## PHD-type domain-containing protein (RSF1) in Sus scrofa [F1STY8]

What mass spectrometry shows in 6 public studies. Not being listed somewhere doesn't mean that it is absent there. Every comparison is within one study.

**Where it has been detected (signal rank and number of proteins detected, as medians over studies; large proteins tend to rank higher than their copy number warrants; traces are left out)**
• granulosa cells — rank 810 of 4300 (1 study)
• endometrium — rank 1800 of 5100 (1 study)
• anterior pituitary cells — rank 3300 of 6400 (1 study)
• pancreatic ductal organoids — rank 3900 of 8300 (1 study)
• pancreas — rank 3600 of 6000 (1 study)
• pituitary gland — rank 4200 of 6400 (1 study)